**Wfdc2 (WAP four-disulfide core domain protein 2), Rattus norvegicus**

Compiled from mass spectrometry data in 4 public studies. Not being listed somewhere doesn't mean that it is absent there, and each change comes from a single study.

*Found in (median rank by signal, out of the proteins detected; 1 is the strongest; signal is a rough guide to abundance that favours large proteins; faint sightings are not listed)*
- bronchoalveolar lavage fluid  rank 470 of 1100 (1 study)

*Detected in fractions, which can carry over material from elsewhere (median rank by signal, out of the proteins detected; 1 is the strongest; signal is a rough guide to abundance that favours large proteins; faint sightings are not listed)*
- urine, extracellular vesicles  rank 100 of 410 (1 study)

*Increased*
- ZSF1 obese HFpEF vs WKY control — liver of rats — 2x (n=5)

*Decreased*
- bile acid diet (1% w/w, 10 days) vs control diet — colonic epithelial cells isolated from male Wistar Munich rats — 1.5x (n=5)